Title: 5564589 Cysteine--tRNA ligase, cytoplasmic in Aedes aegypti [A0A1S4F7D3]

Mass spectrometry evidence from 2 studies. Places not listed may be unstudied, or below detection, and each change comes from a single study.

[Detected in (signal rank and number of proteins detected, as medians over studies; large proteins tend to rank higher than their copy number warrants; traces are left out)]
  embryo (Aedes aegypti with Wolbachia pipientis) — rank 520 of 1000 (1 study)
  testis (Aedes aegypti with Wolbachia pipientis) — rank 960 of 2400 (1 study)
  Aag-2 cells — rank 980 of 1400 (1 study)